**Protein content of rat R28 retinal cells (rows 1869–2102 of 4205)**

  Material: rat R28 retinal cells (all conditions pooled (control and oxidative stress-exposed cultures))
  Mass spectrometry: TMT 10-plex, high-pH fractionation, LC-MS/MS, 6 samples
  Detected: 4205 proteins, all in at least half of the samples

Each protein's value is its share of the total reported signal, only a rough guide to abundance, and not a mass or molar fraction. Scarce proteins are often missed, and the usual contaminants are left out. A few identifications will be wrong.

| rank | gene | protein name | share (ppm) |
| --- | --- | --- | --- |
| 1869 | Wdr82 | WD repeat domain 82 | 95 |
| 1870 | Acot9 | Acyl-CoA thioesterase 9 | 95 |
| 1871 | Csrp2 | Csrp2 protein | 95 |
| 1872 | Mcmbp | Mini-chromosome maintenance complex-binding protein | 95 |
| 1873 | Ndufa6 | NADH dehydrogenase [ubiquinone] 1 alpha subcomplex subunit 6 | 95 |
| 1874 | Poldip3 | DNA polymerase delta-interacting protein 3 | 95 |
| 1875 | Dpf2 | Dpf2 protein | 95 |
| 1876 | Sntb2 | Syntrophin, beta 2 | 94 |
| 1877 | Pml | PML nuclear body scaffold | 94 |
| 1878 | Ssr3 | Translocon-associated protein subunit gamma | 94 |
| 1879 | Metap2 | Methionine aminopeptidase 2 | 94 |
| 1880 | Ehmt2 | Euchromatic histone lysine methyltransferase 2 | 94 |
| 1881 | Stk26 | Protein kinase domain-containing protein | 94 |
| 1882 | Eed | Embryonic ectoderm development | 93 |
| 1883 | Gatm | Glycine amidinotransferase | 93 |
| 1884 | Bag6 | Large proline-rich protein BAG6 | 93 |
| 1885 | Mrps24 | Mitochondrial ribosomal protein S24 | 93 |
| 1886 | Ikbkap | Elongator complex protein 1 | 93 |
| 1887 | Myh14 | Myosin heavy chain 14 | 93 |
| 1888 | Sumo1 | Small ubiquitin-related modifier 1 | 93 |
| 1889 | Slc35b2 | D-serine modulator-1 | 93 |
| 1890 | Rpf2 | Ribosome production factor 2 homolog | 92 |
| 1891 | Bst2 | Bone marrow stromal antigen 2 | 92 |
| 1892 | Emc8 | ER membrane protein complex subunit 8 | 92 |
| 1893 | Abcb7 | Iron-sulfur clusters transporter ABCB7, mitochondrial | 92 |
| 1894 | Vps4b | vesicle-fusing ATPase | 92 |
| 1895 | Nifk | MKI67 FHA domain-interacting nucleolar phosphoprotein | 92 |
| 1896 | Gstz1 | maleylacetoacetate isomerase | 92 |
| 1897 | Prkar1a | cAMP-dependent protein kinase type I-alpha regulatory subunit | 92 |
| 1898 | Polr1e | Polymerase (RNA) I associated factor 1 (Predicted) | 91 |
| 1899 | Nup37 | Nucleoporin 37 | 91 |
| 1900 | Gtf2e1 | General transcription factor II E, polypeptide 1 (Alpha subunit) | 91 |
| 1901 | Stx6 | Syntaxin-6 | 91 |
| 1902 | Cul3 | Cullin-3 | 91 |
| 1903 | L2hgdh | L-2-hydroxyglutarate dehydrogenase | 91 |
| 1904 | Agps | Alkylglycerone-phosphate synthase | 91 |
| 1905 | Tmem126a | Transmembrane protein 126A | 91 |
| 1906 | Dars2 | Aspartate--tRNA ligase, mitochondrial | 91 |
| 1907 | Rheb | GTP-binding protein Rheb | 90 |
| 1908 | Rrp8 | Ribosomal RNA-processing protein 8 | 90 |
| 1909 | Urod | Uroporphyrinogen decarboxylase | 90 |
| 1910 | H6pd | Hexose-6-phosphate dehydrogenase (glucose 1-dehydrogenase) | 90 |
| 1911 | Strn | RCG61894, isoform CRA_a | 90 |
| 1912 | Bag2 | BAG cochaperone 2 | 90 |
| 1913 | Fut8 | Alpha-(1,6)-fucosyltransferase | 90 |
| 1914 | Tubgcp3 | Gamma-tubulin complex component | 90 |
| 1915 | LOC641544 | Ribonuclease inhibitor | 90 |
| 1916 | Tap2 | Antigen peptide transporter 2 | 90 |
| 1917 | Champ1 | Chromosome alignment maintaining phosphoprotein 1 | 90 |
| 1918 | Retsat | All-trans-13,14-dihydroretinol saturase, isoform CRA_b | 90 |
| 1919 | Mrps27 | Mitochondrial ribosomal protein S27 | 89 |
| 1920 | Upf3b | UPF3B, regulator of nonsense mediated mRNA decay | 89 |
| 1921 | Ykt6 | Synaptobrevin homolog YKT6 | 89 |
| 1922 | Rdh14 | Retinol dehydrogenase 14 | 89 |
| 1923 | Prdx5 | thioredoxin-dependent peroxiredoxin | 89 |
| 1924 | Parl | Presenilins-associated rhomboid-like protein, mitochondrial | 89 |
| 1925 | Cops6 | COP9 signalosome complex subunit 6 | 89 |
| 1926 | Pusl1 | tRNA pseudouridine synthase | 89 |
| 1927 | Cenpv | Centromere protein V | 89 |
| 1928 | Ppwd1 | Peptidylprolyl isomerase domain and WD repeat-containing 1 | 89 |
| 1929 | Rbm3 | RNA binding motif protein 3, isoform CRA_a | 89 |
| 1930 | Samm50 | Sorting and assembly machinery component 50 homolog | 89 |
| 1931 | Kdm5a | [histone H3]-trimethyl-L-lysine(4) demethylase | 88 |
| 1932 | Actr10 | Actin-related protein 10 | 88 |
| 1933 | Tusc3 | Tumor suppressor candidate 3 | 88 |
| 1934 | Numb | Numb | 88 |
| 1935 | Cwf19l1 | CWF19-like 1, cell cycle control (S. pombe) (Predicted) | 88 |
| 1936 | Mrps34 | Mitochondrial ribosomal protein S34 | 88 |
| 1937 | Pitpnb | Phosphatidylinositol transfer protein beta isoform | 88 |
| 1938 | Bcas2 | Pre-mRNA-splicing factor SPF27 | 88 |
| 1939 | Orc4 | Origin recognition complex subunit 4 | 88 |
| 1940 | Kif3b | Kinesin-like protein | 88 |
| 1941 | Rfc2 | Replication factor C subunit 2 | 88 |
| 1942 | Kri1 | Protein KRI1 homolog | 88 |
| 1943 | Taf4 | TATA-box-binding protein-associated factor 4 | 88 |
| 1944 | Kpna6 | Importin subunit alpha | 88 |
| 1945 | Dab2 | Disabled homolog 2 | 87 |
| 1946 | Rab22a | RAB22A, member RAS oncogene family | 87 |
| 1947 | Sec13 | Protein SEC13 homolog | 87 |
| 1948 | Ext2 | Exostoses (Multiple) 2 (Predicted) | 87 |
| 1949 | Psma6 | Proteasome subunit alpha type-6 | 87 |
| 1950 | LOC684822 | Elongin-B | 87 |
| 1951 | Ube2k | Ubiquitin-conjugating enzyme E2K | 87 |
| 1952 | Mtor | Serine/threonine-protein kinase mTOR | 87 |
| 1953 | Txnl1 | Thioredoxin-like protein 1 | 87 |
| 1954 | Mycbp2 | RCR-type E3 ubiquitin transferase | 87 |
| 1955 | Atpaf2 | ATP synthase mitochondrial F1 complex assembly factor 2 | 87 |
| 1956 | Mbnl1 | Muscleblind-like protein 1 | 87 |
| 1957 | Pmm2 | Phosphomannomutase | 87 |
| 1958 | Gpt2 | alanine transaminase | 87 |
| 1959 | Snf8 | Vacuolar-sorting protein SNF8 | 87 |
| 1960 | Lin7c | Protein lin-7 homolog | 87 |
| 1961 | Psme2 | Proteasome (Prosome, macropain) 28 subunit, beta, isoform CRA_a | 87 |
| 1962 | Maff | MAF bZIP transcription factor F | 87 |
| 1963 | Spg7 | Paraplegin | 86 |
| 1964 | Gak | Cyclin-G-associated kinase | 86 |
| 1965 | Phf5a | Ac2-246 | 86 |
| 1966 | Cul4a | RGD1563853 protein | 86 |
| 1967 | Xab2 | Pre-mRNA-splicing factor SYF1 | 86 |
| 1968 | Myo6 | Unconventional myosin-VI | 86 |
| 1969 | Lamtor3 | Ragulator complex protein LAMTOR3 | 86 |
| 1970 | Spata5 | Spermatogenesis associated 5 (Predicted), isoform CRA_a | 86 |
| 1971 | Parva | Alpha-parvin | 86 |
| 1972 | Acsl5 | Long-chain-fatty-acid--CoA ligase | 86 |
| 1973 | Bud31 | Protein BUD31 homolog | 86 |
| 1974 | RGD1559904 | Similar to mKIAA1429 protein (Predicted), isoform CRA_a | 86 |
| 1975 | Lmo7 | LIM domain 7 | 86 |
| 1976 | B3galt6 | Hexosyltransferase | 86 |
| 1977 | Med24 | Mediator of RNA polymerase II transcription subunit 24 | 85 |
| 1978 | Pdcd10 | Programmed cell death protein 10 | 85 |
| 1979 | Cnnm3 | Cyclin and CBS domain divalent metal cation transport mediator 3 | 85 |
| 1980 | Tubb5 | Tubulin beta chain | 85 |
| 1981 | Clip1 | CAP-Gly domain-containing linker protein 1 | 85 |
| 1982 | Armc1 | Armadillo repeat-containing protein 1 | 85 |
| 1983 | Nucks1 | Nuclear ubiquitous casein and cyclin-dependent kinase substrate 1 | 85 |
| 1984 | Arl1 | ADP-ribosylation factor-like protein 1 | 85 |
| 1985 | Mme | Neprilysin | 85 |
| 1986 | Myo5c | Myosin VC | 85 |
| 1987 | Eif2b3 | Translation initiation factor eIF-2B subunit gamma | 84 |
| 1988 | Slc12a2 | Solute carrier family 12 member 2 | 84 |
| 1989 | Map2k4 | Mitogen-activated protein kinase kinase 4 | 84 |
| 1990 | Sil1 | Nucleotide exchange factor SIL1 | 84 |
| 1991 | Tpp1 | Tripeptidyl-peptidase 1 | 84 |
| 1992 | Med15 | Mediator of RNA polymerase II transcription subunit 15 | 84 |
| 1993 | Ttn | Titin | 84 |
| 1994 | Skiv2l | Ski2 like RNA helicase | 84 |
| 1995 | Tubgcp2 | Gamma-tubulin complex component | 84 |
| 1996 | Gigyf2 | GRB10-interacting GYF protein 2 | 83 |
| 1997 | Mios | Meiosis regulator for oocyte development | 83 |
| 1998 | Nup35 | Nucleoporin NUP53 | 83 |
| 1999 | Ddx41 | RNA helicase | 83 |
| 2000 | Dnmt3b | DNA (cytosine-5-)-methyltransferase | 83 |
| 2001 | Srp19 | Signal recognition particle 19 kDa protein | 83 |
| 2002 | Sart3 | Spliceosome-associated factor 3, U4/U6 recycling protein | 83 |
| 2003 | Pdk1 | Protein-serine/threonine kinase | 83 |
| 2004 | Pus7 | Pseudouridine synthase 7 | 83 |
| 2005 | Ndufb7 | NADH dehydrogenase [ubiquinone] 1 beta subcomplex subunit 7 | 82 |
| 2006 | Usp15 | Ubiquitin carboxyl-terminal hydrolase | 82 |
| 2007 | Spats2 | Spermatogenesis-associated, serine-rich 2 | 82 |
| 2008 | RGD1561694 | Similar to High mobility group protein 2 (HMG-2) | 82 |
| 2009 | Tsfm | Elongation factor Ts, mitochondrial | 82 |
| 2010 | Map2k1 | Dual-specificity mitogen-activated protein kinase kinase 1 | 82 |
| 2011 | Cog4 | Conserved oligomeric Golgi complex subunit 4 | 82 |
| 2012 | Bms1 | BMS1 ribosome biogenesis factor | 82 |
| 2013 | Manbal | Mannosidase beta-like | 82 |
| 2014 | Emc10 | ER membrane protein complex subunit 10 | 82 |
| 2015 | Stub1 | E3 ubiquitin-protein ligase CHIP | 82 |
| 2016 | Dtymk | Deoxythymidylate kinase | 82 |
| 2017 | Rcor1 | REST corepressor 1 | 82 |
| 2018 | Ctps1 | CTP synthase | 82 |
| 2019 | Prr12 | Proline-rich 12 | 82 |
| 2020 | Dhcr7 | 7-dehydrocholesterol reductase | 81 |
| 2021 | Dhrs1 | Dehydrogenase/reductase 1 | 81 |
| 2022 | Pola2 | DNA polymerase alpha subunit B | 81 |
| 2023 | Fhl1 | Four and a half LIM domains 1 | 81 |
| 2024 | LOC317456 | Lysophosphatidylglycerol acyltransferase 1 | 81 |
| 2025 | Cdk13 | Cyclin-dependent kinase 13 | 81 |
| 2026 | Acot2 | Acyl-coenzyme A thioesterase 2, mitochondrial | 81 |
| 2027 | Wrnip1 | ATPase WRNIP1 | 81 |
| 2028 | Anapc7 | Anaphase promoting complex subunit 7 (Predicted) | 81 |
| 2029 | Siae | Sialate O-acetylesterase | 81 |
| 2030 | Erlec1 | Endoplasmic reticulum lectin 1 | 81 |
| 2031 | Pgm2 | Pgm2 protein | 81 |
| 2032 | Ercc3 | General transcription and DNA repair factor IIH helicase subunit XPB | 81 |
| 2033 | Ptpra | Receptor-type tyrosine-protein phosphatase alpha | 80 |
| 2034 | Ahcyl2 | Adenosylhomocysteinase-like 2 | 80 |
| 2035 | Chmp1b | Chmp1b protein | 80 |
| 2036 | Fnbp4 | Formin-binding protein 4 | 80 |
| 2037 | Lsm14a | LSM14A mRNA-processing body assembly factor | 80 |
| 2038 | Mark2 | non-specific serine/threonine protein kinase | 80 |
| 2039 | Rab38 | Ras-related protein Rab | 80 |
| 2040 | Cggbp1 | CGG triplet repeat binding protein 1 (Predicted) | 80 |
| 2041 | Neu1 | exo-alpha-sialidase | 80 |
| 2042 | Csde1 | Cold shock domain-containing protein E1 | 80 |
| 2043 | LOC680058 | Destrin | 80 |
| 2044 | Parp9 | Poly (ADP-ribose) polymerase family, member 9 | 80 |
| 2045 | Slc4a1ap | Solute carrier family 4 member 1 adaptor protein | 80 |
| 2046 | Ddrgk1 | DDRGK domain-containing protein 1 | 79 |
| 2047 | Tada3 | Transcriptional adapter 3 | 79 |
| 2048 | Shmt1 | Serine hydroxymethyltransferase | 79 |
| 2049 | Tmf1 | RCG56136, isoform CRA_a | 79 |
| 2050 | Arhgdia | Rho GDP-dissociation inhibitor 1 | 79 |
| 2051 | Gnai1 | Guanine nucleotide-binding protein G(i) subunit alpha-1 | 79 |
| 2052 | Cope | Coatomer subunit epsilon | 79 |
| 2053 | Nsmce1 | Non-structural maintenance of chromosomes element 1 homolog | 79 |
| 2054 | Klc2 | Kinesin light chain | 79 |
| 2055 | LOC684097 | Sorting nexin-3 | 79 |
| 2056 | Cul2 | Cullin 2 | 79 |
| 2057 | Csnk2a2 | Casein kinase 2, alpha prime polypeptide | 79 |
| 2058 | Ilkap | Integrin-linked kinase-associated serine/threonine phosphatase 2C | 79 |
| 2059 | Ndufs7 | NADH dehydrogenase [ubiquinone] iron-sulfur protein 7, mitochondrial | 78 |
| 2060 | Mrpl49 | 39S ribosomal protein L49, mitochondrial | 78 |
| 2061 | NFI-A | Nuclear factor 1 | 78 |
| 2062 | Zmym4 | Zinc finger MYM-type-containing 4 | 78 |
| 2063 | Hook3 | Hook homolog 3 (Drosophila) | 78 |
| 2064 | Yipf3 | Protein YIPF3 | 78 |
| 2065 | Sec24c | SEC24 homolog C, COPII coat complex component | 78 |
| 2066 | Wdr75 | WD repeat domain 75 | 78 |
| 2067 | Oxnad1 | Oxidoreductase NAD-binding domain containing 1 (Predicted), isoform CRA_a | 78 |
| 2068 | Kpna4 | Importin subunit alpha | 78 |
| 2069 | Nadk2 | NAD kinase 2, mitochondrial | 78 |
| 2070 | Fbxo28 | F-box protein 28 | 78 |
| 2071 | LOC100911302 | Nucleoporin 188 | 78 |
| 2072 | Cfl2 | Cofilin 2 | 78 |
| 2073 | Arfgap1 | ADP-ribosylation factor GTPase activating protein 1 heart isoform | 78 |
| 2074 | Dpp9 | Dipeptidyl peptidase 9 | 78 |
| 2075 | Strip1 | Striatin-interacting protein 1 | 78 |
| 2076 | Ndufaf7 | Protein arginine methyltransferase NDUFAF7 | 78 |
| 2077 | Dgcr8 | DGCR8 microprocessor complex subunit | 78 |
| 2078 | Oga | Protein O-GlcNAcase | 77 |
| 2079 | Sugp1 | SURP and G-patch domain-containing protein 1 | 77 |
| 2080 | ENSRNOG00000067422 | Complex1_LYR_dom domain-containing protein | 77 |
| 2081 | Mad1l1 | Mitotic arrest deficient 1-like 1 | 77 |
| 2082 | Dync1i2 | Cytoplasmic dynein 1 intermediate chain 2 | 77 |
| 2083 | Snrpd3 | Small nuclear ribonucleoprotein Sm D3 | 77 |
| 2084 | Mafg | Transcription factor MafG | 77 |
| 2085 | Suox | sulfite oxidase | 77 |
| 2086 | LOC685311 |  | 77 |
| 2087 | Mthfd2 | methenyltetrahydrofolate cyclohydrolase | 76 |
| 2088 | Mtfr1l | Mitochondrial fission regulator | 76 |
| 2089 | Med23 | Mediator of RNA polymerase II transcription subunit 23 | 76 |
| 2090 | Tp53 | Cellular tumor antigen p53 | 76 |
| 2091 | Coro1b | Coronin | 76 |
| 2092 | Wdr48 | WD repeat-containing protein 48 | 76 |
| 2093 | Vwa5a | von Willebrand factor A domain-containing protein 5A | 76 |
| 2094 | Tmem160 | Transmembrane protein 160 | 76 |
| 2095 | Col5a2 | Collagen type V alpha 2 chain | 76 |
| 2096 | ENSRNOG00000069260 | CYTOSOL_AP domain-containing protein | 76 |
| 2097 | Ube3a | Ubiquitin-protein ligase E3A | 76 |
| 2098 | Akap12 | SSeCKS | 76 |
| 2099 | Drg2 | Developmentally-regulated GTP-binding protein 2 | 76 |
| 2100 | Mrpl37 | 39S ribosomal protein L37, mitochondrial | 76 |
| 2101 | Ngdn | Neuroguidin | 76 |
| 2102 | Arhgef2 | Rho guanine nucleotide exchange factor 2 | 76 |